# RPL23A (Large ribosomal subunit protein uL23) in Oryctolagus cuniculus

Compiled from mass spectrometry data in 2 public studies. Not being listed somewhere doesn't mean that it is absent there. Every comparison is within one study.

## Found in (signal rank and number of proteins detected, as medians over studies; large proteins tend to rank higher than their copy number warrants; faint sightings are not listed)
liver: no. 35 of 1100 (1 study)
liver (Oryctolagus cuniculus with Rabbit haemorrhagic disease virus): no. 66 of 1200 (1 study)
heart left ventricle: no. 890 of 4300 (1 study)